**Os05g0395000, Os05g0395000 protein, Oryza sativa**

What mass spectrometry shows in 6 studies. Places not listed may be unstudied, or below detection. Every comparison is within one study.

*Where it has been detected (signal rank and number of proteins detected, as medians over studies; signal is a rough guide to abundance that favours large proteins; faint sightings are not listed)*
* leaf — rank 550 of 7500 (5 studies, 240 to 1400)
* shoot — rank 1300 of 4300 (1 study)
* shoot (Oryza sativa with Rhizoctonia solani) — rank 1500 of 4300 (1 study)
* seed — rank 2400 of 6000 (1 study)

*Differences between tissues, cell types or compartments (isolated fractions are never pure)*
* seed vs leaf, in Oryza sativa: 2× lower (n=3)